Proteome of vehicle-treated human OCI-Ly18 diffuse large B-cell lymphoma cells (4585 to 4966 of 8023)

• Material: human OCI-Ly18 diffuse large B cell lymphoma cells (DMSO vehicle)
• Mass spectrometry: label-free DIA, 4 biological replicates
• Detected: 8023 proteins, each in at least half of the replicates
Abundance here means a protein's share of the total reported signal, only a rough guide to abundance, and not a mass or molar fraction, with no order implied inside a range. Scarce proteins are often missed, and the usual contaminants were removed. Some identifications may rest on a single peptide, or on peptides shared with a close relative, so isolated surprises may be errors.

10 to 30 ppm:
{"gene": "ABCA1", "protein": "Phospholipid-transporting ATPase ABCA1"}
{"gene": "ACADSB", "protein": "Short/branched chain specific acyl-CoA dehydrogenase, mitochondrial"}
{"gene": "ADGRL2", "protein": "Adhesion G protein-coupled receptor L2"}
{"gene": "AEBP1", "protein": "Adipocyte enhancer-binding protein 1"}
{"gene": "AKNA", "protein": "Microtubule organization protein AKNA"}
{"gene": "ARFIP2", "protein": "Arfaptin-2"}
{"gene": "ASL", "protein": "Argininosuccinate lyase"}
{"gene": "ATP23", "protein": "Mitochondrial inner membrane protease ATP23 homolog"}
{"gene": "ATP6AP2", "protein": "Renin receptor"}
{"gene": "ATP6V0A1", "protein": "V-type proton ATPase 116 kDa subunit a 1"}
{"gene": "ATP8A1", "protein": "Phospholipid-transporting ATPase IA"}
{"gene": "BACC1", "protein": "BPTF-associated chromatin complex component 1"}
{"gene": "BRCA1", "protein": "Breast cancer type 1 susceptibility protein"}
{"gene": "C1orf174", "protein": "UPF0688 protein C1orf174"}
{"gene": "CCDC134", "protein": "Coiled-coil domain-containing protein 134"}
{"gene": "CD99", "protein": "CD99 antigen"}
{"gene": "CHUK", "protein": "Inhibitor of nuclear factor kappa-B kinase subunit alpha"}
{"gene": "CLGN", "protein": "Calmegin"}
{"gene": "CORO1B", "protein": "Coronin-1B"}
{"gene": "DMAC2L", "protein": "ATP synthase subunit s, mitochondrial"}
{"gene": "DNAJC21", "protein": "DnaJ homolog subfamily C member 21"}
{"gene": "GATC", "protein": "Glutamyl-tRNA(Gln) amidotransferase subunit C, mitochondrial"}
{"gene": "GNA11", "protein": "Guanine nucleotide-binding protein subunit alpha-11"}
{"gene": "HACL1", "protein": "2-hydroxyacyl-CoA lyase 1"}
{"gene": "ISCA1", "protein": "Iron-sulfur cluster assembly 1 homolog, mitochondrial"}
{"gene": "KCTD5", "protein": "BTB/POZ domain-containing protein KCTD5"}
{"gene": "KRIT1", "protein": "Krev interaction trapped protein 1"}
{"gene": "LPIN2", "protein": "Phosphatidate phosphatase LPIN2"}
{"gene": "LRRFIP2", "protein": "Leucine-rich repeat flightless-interacting protein 2"}
{"gene": "MAN1B1", "protein": "Endoplasmic reticulum mannosyl-oligosaccharide 1,2-alpha-mannosidase"}
{"gene": "MAP4K5", "protein": "Mitogen-activated protein kinase kinase kinase kinase 5"}
{"gene": "MBOAT2", "protein": "Membrane-bound glycerophospholipid O-acyltransferase 2"}
{"gene": "MELK", "protein": "Maternal embryonic leucine zipper kinase"}
{"gene": "MICAL3", "protein": "[F-actin]-monooxygenase MICAL3"}
{"gene": "MRGBP", "protein": "MRG/MORF4L-binding protein"}
{"gene": "MSL1", "protein": "Male-specific lethal 1 homolog"}
{"gene": "NCAPH2", "protein": "Condensin-2 complex subunit H2"}
{"gene": "NCKIPSD", "protein": "NCK-interacting protein with SH3 domain"}
{"gene": "NDUFAF7", "protein": "Protein arginine methyltransferase NDUFAF7, mitochondrial"}
{"gene": "NDUFV3", "protein": "NADH dehydrogenase [ubiquinone] flavoprotein 3, mitochondrial"}
{"gene": "NEIL3", "protein": "Endonuclease 8-like 3"}
{"gene": "NFKBIB", "protein": "NF-kappa-B inhibitor beta"}
{"gene": "NKTR", "protein": "NK-tumor recognition protein"}
{"gene": "NSMAF", "protein": "Protein FAN"}
{"gene": "OBI1", "protein": "ORC ubiquitin ligase 1"}
{"gene": "PARP12", "protein": "Protein mono-ADP-ribosyltransferase PARP12"}
{"gene": "PCDHGC3", "protein": "Protocadherin gamma-C3"}
{"gene": "PHF14", "protein": "PHD finger protein 14"}
{"gene": "PIP5K1C", "protein": "Phosphatidylinositol 4-phosphate 5-kinase type-1 gamma"}
{"gene": "PPOX", "protein": "Protoporphyrinogen oxidase"}
{"gene": "PRAG1", "protein": "Inactive tyrosine-protein kinase PRAG1"}
{"gene": "PSD4", "protein": "PH and SEC7 domain-containing protein 4"}
{"gene": "PSMG3", "protein": "Proteasome assembly chaperone 3"}
{"gene": "PTER", "protein": "N-acetyltaurine hydrolase"}
{"gene": "RCCD1", "protein": "RCC1 domain-containing protein 1"}
{"gene": "RPS19BP1", "protein": "Active regulator of SIRT1"}
{"gene": "SMARCA1", "protein": "SWI/SNF-related matrix-associated actin-dependent regulator of chromatin subfamily A member 1"}
{"gene": "TAF10", "protein": "Transcription initiation factor TFIID subunit 10"}
{"gene": "TBP", "protein": "TATA-box-binding protein"}
{"gene": "TOM1", "protein": "Target of Myb1 membrane trafficking protein"}
{"gene": "TTC5", "protein": "Tetratricopeptide repeat protein 5"}
{"gene": "TXNL4A", "protein": "Thioredoxin-like protein 4A"}
{"gene": "UAP1L1", "protein": "UDP-N-acetylhexosamine pyrophosphorylase-like protein 1"}
{"gene": "UBE3C", "protein": "Ubiquitin-protein ligase E3C"}
{"gene": "UBXN4", "protein": "UBX domain-containing protein 4"}
{"gene": "UQCC2", "protein": "Ubiquinol-cytochrome c reductase complex assembly factor 2"}
{"gene": "WASH6P", "protein": "WAS protein family homolog 6"}
{"gene": "WDR24", "protein": "GATOR2 complex protein WDR24"}
{"gene": "ZNF292", "protein": "Zinc finger protein 292"}

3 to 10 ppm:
{"gene": "ABCB1", "protein": "ATP-dependent translocase ABCB1"}
{"gene": "ABCD4", "protein": "Lysosomal cobalamin transporter ABCD4"}
{"gene": "ABI2", "protein": "Abl interactor 2"}
{"gene": "ACOT9", "protein": "Acyl-coenzyme A thioesterase 9, mitochondrial"}
{"gene": "ACSL5", "protein": "Long-chain-fatty-acid--CoA ligase 5"}
{"gene": "ACTR1B", "protein": "Beta-centractin"}
{"gene": "ADAM19", "protein": "Disintegrin and metalloproteinase domain-containing protein 19"}
{"gene": "AIRIM", "protein": "AFG2-interacting ribosome maturation factor"}
{"gene": "AKAP11", "protein": "A-kinase anchor protein 11"}
{"gene": "ALG11", "protein": "GDP-Man:Man(3)GlcNAc(2)-PP-Dol alpha-1,2-mannosyltransferase"}
{"gene": "AMZ2", "protein": "Archaemetzincin-2"}
{"gene": "ANKLE2", "protein": "Ankyrin repeat and LEM domain-containing protein 2"}
{"gene": "AP4M1", "protein": "AP-4 complex subunit mu-1"}
{"gene": "ARHGAP30", "protein": "Rho GTPase-activating protein 30"}
{"gene": "ARID4B", "protein": "AT-rich interactive domain-containing protein 4B"}
{"gene": "ARMH3", "protein": "Armadillo-like helical domain-containing protein 3"}
{"gene": "ASDURF", "protein": "ASNSD1 upstream open reading frame protein"}
{"gene": "ATG7", "protein": "Ubiquitin-like modifier-activating enzyme ATG7"}
{"gene": "ATP1A3", "protein": "Sodium/potassium-transporting ATPase subunit alpha-3"}
{"gene": "B4GALT1", "protein": "Beta-1,4-galactosyltransferase 1"}
{"gene": "BCL2L1", "protein": "Bcl-2-like protein 1"}
{"gene": "BOLA3", "protein": "BolA-like protein 3"}
{"gene": "BORCS5", "protein": "BLOC-1-related complex subunit 5"}
{"gene": "CAMSAP1", "protein": "Calmodulin-regulated spectrin-associated protein 1"}
{"gene": "CARMIL1", "protein": "F-actin-uncapping protein LRRC16A"}
{"gene": "CARNMT1", "protein": "Carnosine N-methyltransferase"}
{"gene": "CASP1", "protein": "Caspase-1"}
{"gene": "CCDC14", "protein": "Coiled-coil domain-containing protein 14"}
{"gene": "CCNL1", "protein": "Cyclin-L1"}
{"gene": "CCP110", "protein": "Centriolar coiled-coil protein of 110 kDa"}
{"gene": "CD19", "protein": "B-lymphocyte antigen CD19"}
{"gene": "CDC37L1", "protein": "Hsp90 co-chaperone Cdc37-like 1"}
{"gene": "CDC7", "protein": "Cell division cycle 7-related protein kinase"}
{"gene": "CDCA2", "protein": "Cell division cycle-associated protein 2"}
{"gene": "CDKAL1", "protein": "Threonylcarbamoyladenosine tRNA methylthiotransferase"}
{"gene": "CENPH", "protein": "Centromere protein H"}
{"gene": "CENPV", "protein": "Centromere protein V"}
{"gene": "CEP250", "protein": "Centrosome-associated protein CEP250"}
{"gene": "CEP55", "protein": "Centrosomal protein of 55 kDa"}
{"gene": "CHMP3", "protein": "Charged multivesicular body protein 3"}
{"gene": "CHURC1", "protein": "Protein Churchill"}
{"gene": "CKS2", "protein": "Cyclin-dependent kinases regulatory subunit 2"}
{"gene": "COG3", "protein": "Conserved oligomeric Golgi complex subunit 3"}
{"gene": "COMMD1", "protein": "COMM domain-containing protein 1"}
{"gene": "CPTP", "protein": "Ceramide-1-phosphate transfer protein"}
{"gene": "CTIF", "protein": "CBP80/20-dependent translation initiation factor"}
{"gene": "CTSB", "protein": "Cathepsin B"}
{"gene": "CTU1", "protein": "Cytoplasmic tRNA 2-thiolation protein 1"}
{"gene": "CWC25", "protein": "Pre-mRNA-splicing factor CWC25 homolog"}
{"gene": "CXorf38", "protein": "Uncharacterized protein CXorf38"}
{"gene": "CYFIP1", "protein": "Cytoplasmic FMR1-interacting protein 1"}
{"gene": "CYTH1", "protein": "Cytohesin-1"}
{"gene": "DDX55", "protein": "ATP-dependent RNA helicase DDX55"}
{"gene": "DDX60", "protein": "Probable ATP-dependent RNA helicase DDX60"}
{"gene": "DHRS11", "protein": "Dehydrogenase/reductase SDR family member 11"}
{"gene": "DHX40", "protein": "Probable ATP-dependent RNA helicase DHX40"}
{"gene": "DIAPH2", "protein": "Protein diaphanous homolog 2"}
{"gene": "DIP2A", "protein": "Disco-interacting protein 2 homolog A"}
{"gene": "DMXL1", "protein": "DmX-like protein 1"}
{"gene": "DNAJC12", "protein": "DnaJ homolog subfamily C member 12"}
{"gene": "DOHH", "protein": "Deoxyhypusine hydroxylase"}
{"gene": "DOK3", "protein": "Docking protein 3"}
{"gene": "DOLPP1", "protein": "Dolichyldiphosphatase 1"}
{"gene": "DPM3", "protein": "Dolichol-phosphate mannosyltransferase subunit 3"}
{"gene": "DSN1", "protein": "Kinetochore-associated protein DSN1 homolog"}
{"gene": "E2F4", "protein": "Transcription factor E2F4"}
{"gene": "E2F5", "protein": "Transcription factor E2F5"}
{"gene": "EAF1", "protein": "ELL-associated factor 1"}
{"gene": "EAPP", "protein": "E2F-associated phosphoprotein"}
{"gene": "ECT2", "protein": "Protein ECT2"}
{"gene": "EGLN1", "protein": "Egl nine homolog 1"}
{"gene": "ERCC3", "protein": "General transcription and DNA repair factor IIH helicase/translocase subunit XPB"}
{"gene": "ETFDH", "protein": "Electron transfer flavoprotein-ubiquinone oxidoreductase, mitochondrial"}
{"gene": "FAM118B", "protein": "Protein FAM118B"}
{"gene": "FAM120B", "protein": "Constitutive coactivator of peroxisome proliferator-activated receptor gamma"}
{"gene": "FAM133B", "protein": "Protein FAM133B"}
{"gene": "FAS", "protein": "Tumor necrosis factor receptor superfamily member 6"}
{"gene": "FDX2", "protein": "Ferredoxin-2, mitochondrial"}
{"gene": "FIRRM", "protein": "FIGNL1-interacting regulator of recombination and mitosis"}
{"gene": "GCC2", "protein": "GRIP and coiled-coil domain-containing protein 2"}
{"gene": "GCFC2", "protein": "Intron Large complex component GCFC2"}
{"gene": "GCLM", "protein": "Glutamate--cysteine ligase regulatory subunit"}
{"gene": "GDPGP1", "protein": "GDP-D-glucose phosphorylase 1"}
{"gene": "GEN1", "protein": "Flap endonuclease GEN homolog 1"}
{"gene": "GGPS1", "protein": "Geranylgeranyl pyrophosphate synthase"}
{"gene": "GKAP1", "protein": "G kinase-anchoring protein 1"}
{"gene": "GLE1", "protein": "mRNA export factor GLE1"}
{"gene": "GMIP", "protein": "GEM-interacting protein"}
{"gene": "GNB1L", "protein": "Guanine nucleotide-binding protein subunit beta-like protein 1"}
{"gene": "GNB2", "protein": "Guanine nucleotide-binding protein G(I)/G(S)/G(T) subunit beta-2"}
{"gene": "GON7", "protein": "EKC/KEOPS complex subunit GON7"}
{"gene": "GPR107", "protein": "Protein GPR107"}
{"gene": "GRAP", "protein": "GRB2-related adapter protein"}
{"gene": "GSTM2", "protein": "Glutathione S-transferase Mu 2"}
{"gene": "GTF2H1", "protein": "General transcription factor IIH subunit 1"}
{"gene": "H1-2", "protein": "Histone H1.2"}
{"gene": "HDDC3", "protein": "Guanosine-3',5'-bis(diphosphate) 3'-pyrophosphohydrolase MESH1"}
{"gene": "HEATR5B", "protein": "HEAT repeat-containing protein 5B"}
{"gene": "HERC5", "protein": "E3 ISG15--protein ligase HERC5"}
{"gene": "HLA-DOB", "protein": "HLA class II histocompatibility antigen, DO beta chain"}
{"gene": "HMG20B", "protein": "SWI/SNF-related matrix-associated actin-dependent regulator of chromatin subfamily E member 1-related"}
{"gene": "IBA57", "protein": "Iron-sulfur cluster assembly factor IBA57, mitochondrial"}
{"gene": "IFNGR1", "protein": "Interferon gamma receptor 1"}
{"gene": "ING4", "protein": "Inhibitor of growth protein 4"}
{"gene": "INO80E", "protein": "INO80 complex subunit E"}
{"gene": "INTS10", "protein": "Integrator complex subunit 10"}
{"gene": "INTS12", "protein": "Integrator complex subunit 12"}
{"gene": "INTS2", "protein": "Integrator complex subunit 2"}
{"gene": "ITGB2", "protein": "Integrin beta-2"}
{"gene": "ITPR3", "protein": "Inositol 1,4,5-trisphosphate-gated calcium channel ITPR3"}
{"gene": "JADE3", "protein": "Protein Jade-3"}
{"gene": "KANK1", "protein": "KN motif and ankyrin repeat domain-containing protein 1"}
{"gene": "KANSL1", "protein": "KAT8 regulatory NSL complex subunit 1"}
{"gene": "KAT5", "protein": "Histone acetyltransferase KAT5"}
{"gene": "KBTBD2", "protein": "Kelch repeat and BTB domain-containing protein 2"}
{"gene": "KCTD9", "protein": "BTB/POZ domain-containing protein KCTD9"}
{"gene": "KDM1B", "protein": "Lysine-specific histone demethylase 2"}
{"gene": "KDM2B", "protein": "Lysine-specific demethylase 2B"}
{"gene": "KDSR", "protein": "3-ketodihydrosphingosine reductase"}
{"gene": "KLC2", "protein": "Kinesin light chain 2"}
{"gene": "L2HGDH", "protein": "L-2-hydroxyglutarate dehydrogenase, mitochondrial"}
{"gene": "LARP1B", "protein": "La-related protein 1B"}
{"gene": "LDB1", "protein": "LIM domain-binding protein 1"}
{"gene": "LENG8", "protein": "Leukocyte receptor cluster member 8"}
{"gene": "LIPA", "protein": "Lysosomal acid lipase/cholesteryl ester hydrolase"}
{"gene": "LIPT2", "protein": "Octanoyl-[acyl-carrier-protein]:protein N-octanoyltransferase LIPT2, mitochondrial"}
{"gene": "LPCAT4", "protein": "Lysophospholipid acyltransferase LPCAT4"}
{"gene": "LRRC20", "protein": "Leucine-rich repeat-containing protein 20"}
{"gene": "LY75", "protein": "Lymphocyte antigen 75"}
{"gene": "LYSMD2", "protein": "LysM and putative peptidoglycan-binding domain-containing protein 2"}
{"gene": "MAP2K6", "protein": "Dual specificity mitogen-activated protein kinase kinase 6"}
{"gene": "MAP3K20", "protein": "Mitogen-activated protein kinase kinase kinase 20"}
{"gene": "MAP3K7", "protein": "Mitogen-activated protein kinase kinase kinase 7"}
{"gene": "MBD4", "protein": "Methyl-CpG-binding domain protein 4"}
{"gene": "MCM10", "protein": "Protein MCM10 homolog"}
{"gene": "MCTP1", "protein": "Multiple C2 and transmembrane domain-containing protein 1"}
{"gene": "MED14", "protein": "Mediator of RNA polymerase II transcription subunit 14"}
{"gene": "MEF2A", "protein": "Myocyte-specific enhancer factor 2A"}
{"gene": "METTL26", "protein": "Methyltransferase-like 26"}
{"gene": "MFSD11", "protein": "UNC93-like protein MFSD11"}
{"gene": "MGA", "protein": "MAX gene-associated protein"}
{"gene": "MICAL1", "protein": "[F-actin]-monooxygenase MICAL1"}
{"gene": "MKRN2", "protein": "E3 ubiquitin-protein ligase makorin-2"}
{"gene": "MMGT1", "protein": "ER membrane protein complex subunit 5"}
{"gene": "MNAT1", "protein": "CDK-activating kinase assembly factor MAT1"}
{"gene": "MPG", "protein": "DNA-3-methyladenine glycosylase"}
{"gene": "MSL3", "protein": "MSL complex subunit 3"}
{"gene": "MSMO1", "protein": "Methylsterol monooxygenase 1"}
{"gene": "MTCL1", "protein": "Microtubule cross-linking factor 1"}
{"gene": "MTG1", "protein": "Mitochondrial ribosome-associated GTPase 1"}
{"gene": "MYBL2", "protein": "Myb-related protein B"}
{"gene": "NAA40", "protein": "N-alpha-acetyltransferase 40"}
{"gene": "NAPRT", "protein": "Nicotinate phosphoribosyltransferase"}
{"gene": "NAT1", "protein": "Arylamine N-acetyltransferase 1"}
{"gene": "NCOA3", "protein": "Nuclear receptor coactivator 3"}
{"gene": "NDUFAB1", "protein": "Acyl carrier protein, mitochondrial"}
{"gene": "NEK1", "protein": "Serine/threonine-protein kinase Nek1"}
{"gene": "NELFE", "protein": "Negative elongation factor E"}
{"gene": "NEO1", "protein": "Neogenin"}
{"gene": "NFATC2IP", "protein": "NFATC2-interacting protein"}
{"gene": "NLN", "protein": "Neurolysin, mitochondrial"}
{"gene": "NRGN", "protein": "Neurogranin"}
{"gene": "NRM", "protein": "Nurim"}
{"gene": "NSD3", "protein": "Histone-lysine N-methyltransferase NSD3"}
{"gene": "NSL1", "protein": "Kinetochore-associated protein NSL1 homolog"}
{"gene": "NUDT15", "protein": "Nucleotide triphosphate diphosphatase NUDT15"}
{"gene": "NUDT16", "protein": "U8 snoRNA-decapping enzyme"}
{"gene": "NUP42", "protein": "Nucleoporin NUP42"}
{"gene": "OFD1", "protein": "Centriole and centriolar satellite protein OFD1"}
{"gene": "OSGEPL1", "protein": "tRNA N6-adenosine threonylcarbamoyltransferase, mitochondrial"}
{"gene": "OXNAD1", "protein": "Oxidoreductase NAD-binding domain-containing protein 1"}
{"gene": "PACS1", "protein": "Phosphofurin acidic cluster sorting protein 1"}
{"gene": "PACSIN3", "protein": "Protein kinase C and casein kinase substrate in neurons protein 3"}
{"gene": "PAK1", "protein": "Serine/threonine-protein kinase PAK 1"}
{"gene": "PARD3", "protein": "Partitioning defective 3 homolog"}
{"gene": "PARP10", "protein": "Protein mono-ADP-ribosyltransferase PARP10"}
{"gene": "PCBD1", "protein": "Pterin-4-alpha-carbinolamine dehydratase"}
{"gene": "PCCB", "protein": "Propionyl-CoA carboxylase beta chain, mitochondrial"}
{"gene": "PCDHB2", "protein": "Protocadherin beta-2"}
{"gene": "PCNT", "protein": "Pericentrin"}
{"gene": "PFDN5", "protein": "Prefoldin subunit 5"}
{"gene": "PHKG2", "protein": "Phosphorylase b kinase gamma catalytic chain, liver/testis isoform"}
{"gene": "PIAS4", "protein": "E3 SUMO-protein ligase PIAS4"}
{"gene": "PIP5K1A", "protein": "Phosphatidylinositol 4-phosphate 5-kinase type-1 alpha"}
{"gene": "PITPNM2", "protein": "Membrane-associated phosphatidylinositol transfer protein 2"}
{"gene": "PKMYT1", "protein": "Membrane-associated tyrosine- and threonine-specific cdc2-inhibitory kinase"}
{"gene": "PLOD1", "protein": "Procollagen-lysine,2-oxoglutarate 5-dioxygenase 1"}
{"gene": "POLR3D", "protein": "DNA-directed RNA polymerase III subunit RPC4"}
{"gene": "PPP1R12C", "protein": "Protein phosphatase 1 regulatory subunit 12C"}
{"gene": "PPP1R16B", "protein": "Protein phosphatase 1 regulatory inhibitor subunit 16B"}
{"gene": "PRAF2", "protein": "PRA1 family protein 2"}
{"gene": "PRDM10", "protein": "PR domain zinc finger protein 10"}
{"gene": "PRKRIP1", "protein": "PRKR-interacting protein 1"}
{"gene": "PRORP", "protein": "Mitochondrial ribonuclease P catalytic subunit"}
{"gene": "PRPF39", "protein": "Pre-mRNA-processing factor 39"}
{"gene": "PRR12", "protein": "Proline-rich protein 12"}
{"gene": "PRUNE1", "protein": "Exopolyphosphatase PRUNE1"}
{"gene": "PSMC3IP", "protein": "Homologous-pairing protein 2 homolog"}
{"gene": "RAB33A", "protein": "Ras-related protein Rab-33A"}
{"gene": "RAB4B", "protein": "Ras-related protein Rab-4B"}
{"gene": "RADX", "protein": "RPA-related protein RADX"}
{"gene": "RALGPS2", "protein": "Ras-specific guanine nucleotide-releasing factor RalGPS2"}
{"gene": "RARS2", "protein": "Probable arginine--tRNA ligase, mitochondrial"}
{"gene": "RBKS", "protein": "Ribokinase"}
{"gene": "RBMXL1", "protein": "RNA binding motif protein, X-linked-like-1"}
{"gene": "RECQL4", "protein": "ATP-dependent DNA helicase Q4"}
{"gene": "RFK", "protein": "Riboflavin kinase"}
{"gene": "RFX5", "protein": "DNA-binding protein RFX5"}
{"gene": "RIC8B", "protein": "Chaperone Ric-8B"}
{"gene": "RIMOC1", "protein": "RAB7A-interacting MON1-CCZ1 complex subunit 1"}
{"gene": "RINT1", "protein": "RAD50-interacting protein 1"}
{"gene": "RIOK2", "protein": "Serine/threonine-protein kinase RIO2"}
{"gene": "RIOK3", "protein": "Serine/threonine-protein kinase RIO3"}
{"gene": "RMDN3", "protein": "Regulator of microtubule dynamics protein 3"}
{"gene": "RMI1", "protein": "RecQ-mediated genome instability protein 1"}
{"gene": "RNASET2", "protein": "Ribonuclease T2"}
{"gene": "RNF167", "protein": "E3 ubiquitin-protein ligase RNF167"}
{"gene": "RNF41", "protein": "E3 ubiquitin-protein ligase NRDP1"}
{"gene": "ROBO1", "protein": "Roundabout homolog 1"}
{"gene": "ROR1", "protein": "Inactive tyrosine-protein kinase transmembrane receptor ROR1"}
{"gene": "RPUSD3", "protein": "Mitochondrial mRNA pseudouridine synthase RPUSD3"}
{"gene": "RRAGC", "protein": "Ras-related GTP-binding protein C"}
{"gene": "RTN4IP1", "protein": "NAD(P)H oxidoreductase RTN4IP1, mitochondrial"}
{"gene": "RUBCN", "protein": "Run domain Beclin-1-interacting and cysteine-rich domain-containing protein"}
{"gene": "RWDD4", "protein": "RWD domain-containing protein 4"}
{"gene": "S100A10", "protein": "Protein S100-A10"}
{"gene": "SAC3D1", "protein": "SAC3 domain-containing protein 1"}
{"gene": "SCRN2", "protein": "Secernin-2"}
{"gene": "SELENOK", "protein": "Selenoprotein K"}
{"gene": "SETD1A", "protein": "Histone-lysine N-methyltransferase SETD1A"}
{"gene": "SFXN4", "protein": "Sideroflexin-4"}
{"gene": "SLC20A1", "protein": "Sodium-dependent phosphate transporter 1"}
{"gene": "SLC25A17", "protein": "Peroxisomal membrane protein PMP34"}
{"gene": "SLC37A4", "protein": "Glucose-6-phosphate exchanger SLC37A4"}
{"gene": "SLC44A2", "protein": "Choline transporter-like protein 2"}
{"gene": "SLC7A3", "protein": "Cationic amino acid transporter 3"}
{"gene": "SMAD5", "protein": "Mothers against decapentaplegic homolog 5"}
{"gene": "SOAT1", "protein": "Sterol O-acyltransferase 1"}
{"gene": "SORT1", "protein": "Sortilin"}
{"gene": "SP140L", "protein": "Nuclear body protein SP140-like protein"}
{"gene": "SPATS2", "protein": "Spermatogenesis-associated serine-rich protein 2"}
{"gene": "SPDL1", "protein": "Protein Spindly"}
{"gene": "SPG7", "protein": "Mitochondrial inner membrane m-AAA protease component paraplegin"}
{"gene": "SPICE1", "protein": "Spindle and centriole-associated protein 1"}
{"gene": "SYNGR1", "protein": "Synaptogyrin-1"}
{"gene": "TAB2", "protein": "TGF-beta-activated kinase 1 and MAP3K7-binding protein 2"}
{"gene": "TADA3", "protein": "Transcriptional adapter 3"}
{"gene": "TAF8", "protein": "Transcription initiation factor TFIID subunit 8"}
{"gene": "TANC2", "protein": "Protein TANC2"}
{"gene": "TARBP1", "protein": "tRNA (guanosine(18)-2'-O)-methyltransferase TARBP1"}
{"gene": "TDRKH", "protein": "Tudor and KH domain-containing protein"}
{"gene": "TFB1M", "protein": "Dimethyladenosine transferase 1, mitochondrial"}
{"gene": "TFDP1", "protein": "Transcription factor Dp-1"}
{"gene": "TFEB", "protein": "Transcription factor EB"}
{"gene": "TGOLN2", "protein": "Trans-Golgi network integral membrane protein 2"}
{"gene": "TGS1", "protein": "Trimethylguanosine synthase"}
{"gene": "THADA", "protein": "tRNA (32-2'-O)-methyltransferase regulator THADA"}
{"gene": "TIMM22", "protein": "Mitochondrial import inner membrane translocase subunit Tim22"}
{"gene": "TIMMDC1", "protein": "Complex I assembly factor TIMMDC1, mitochondrial"}
{"gene": "TMSB4X", "protein": "Thymosin beta-4"}
{"gene": "TNIP1", "protein": "TNFAIP3-interacting protein 1"}
{"gene": "TOMM7", "protein": "Mitochondrial import receptor subunit TOM7 homolog"}
{"gene": "TOP3B", "protein": "DNA topoisomerase 3-beta-1"}
{"gene": "TOR1B", "protein": "Torsin-1B"}
{"gene": "TRIM38", "protein": "E3 ubiquitin-protein ligase TRIM38"}
{"gene": "TRIM41", "protein": "E3 ubiquitin-protein ligase TRIM41"}
{"gene": "TRIM5", "protein": "Tripartite motif-containing protein 5"}
{"gene": "TRIM59", "protein": "Tripartite motif-containing protein 59"}
{"gene": "TRMT10A", "protein": "tRNA methyltransferase 10 homolog A"}
{"gene": "TRMT5", "protein": "tRNA (guanine(37)-N(1))-methyltransferase"}
{"gene": "TRPT1", "protein": "tRNA 2'-phosphotransferase 1"}
{"gene": "TRUB2", "protein": "Pseudouridylate synthase TRUB2, mitochondrial"}
{"gene": "TSTD1", "protein": "Thiosulfate:glutathione sulfurtransferase"}
{"gene": "TTC7A", "protein": "Tetratricopeptide repeat protein 7A"}
{"gene": "TTPAL", "protein": "Alpha-tocopherol transfer protein-like"}
{"gene": "TXNIP", "protein": "Thioredoxin-interacting protein"}
{"gene": "TYW1", "protein": "S-adenosyl-L-methionine-dependent tRNA 4-demethylwyosine synthase TYW1"}
{"gene": "TYW3", "protein": "tRNA wybutosine-synthesizing protein 3 homolog"}
{"gene": "UBAC1", "protein": "Ubiquitin-associated domain-containing protein 1"}
{"gene": "UBAC2", "protein": "Ubiquitin-associated domain-containing protein 2"}
{"gene": "UBE2H", "protein": "Ubiquitin-conjugating enzyme E2 H"}
{"gene": "UBIAD1", "protein": "UbiA prenyltransferase domain-containing protein 1"}
{"gene": "UBL7", "protein": "Ubiquitin-like protein 7"}
{"gene": "UCKL1", "protein": "Uridine-cytidine kinase-like 1"}
{"gene": "UFSP2", "protein": "Ufm1-specific protease 2"}
{"gene": "UNC119B", "protein": "Protein unc-119 homolog B"}
{"gene": "UNC93B1", "protein": "Protein unc-93 homolog B1"}
{"gene": "USE1", "protein": "Vesicle transport protein USE1"}
{"gene": "USP3", "protein": "Ubiquitin carboxyl-terminal hydrolase 3"}
{"gene": "USP34", "protein": "Ubiquitin carboxyl-terminal hydrolase 34"}
{"gene": "UTP23", "protein": "rRNA-processing protein UTP23 homolog"}
{"gene": "UXT", "protein": "Protein UXT"}
{"gene": "VAV2", "protein": "Guanine nucleotide exchange factor VAV2"}
{"gene": "VMA12", "protein": "Vacuolar ATPase assembly protein VMA12"}
{"gene": "VMA21", "protein": "Vacuolar ATPase assembly integral membrane protein VMA21"}
{"gene": "VMA22", "protein": "Vacuolar ATPase assembly protein VMA22"}
{"gene": "VPS72", "protein": "Vacuolar protein sorting-associated protein 72 homolog"}
{"gene": "WDR83", "protein": "WD repeat domain-containing protein 83"}
{"gene": "WDR91", "protein": "WD repeat-containing protein 91"}
{"gene": "YIF1B", "protein": "Protein YIF1B"}
{"gene": "ZEB2", "protein": "Zinc finger E-box-binding homeobox 2"}
{"gene": "ZFC3H1", "protein": "Zinc finger C3H1 domain-containing protein"}
{"gene": "ZNF148", "protein": "Zinc finger protein 148"}
{"gene": "ZNF185", "protein": "Zinc finger protein 185"}
{"gene": "ZNF280C", "protein": "Zinc finger protein 280C"}
{"gene": "ZNF445", "protein": "Zinc finger protein 445"}
{"gene": "ZNF451", "protein": "E3 SUMO-protein ligase ZNF451"}
{"gene": "ZNF579", "protein": "Zinc finger protein 579"}
{"gene": "ZNF592", "protein": "Zinc finger protein 592"}
{"gene": "ZNF593", "protein": "Zinc finger protein 593"}
{"gene": "ZNF687", "protein": "Zinc finger protein 687"}
{"gene": "ZNF740", "protein": "Zinc finger protein 740"}
{"gene": "ZYG11B", "protein": "Protein zyg-11 homolog B"}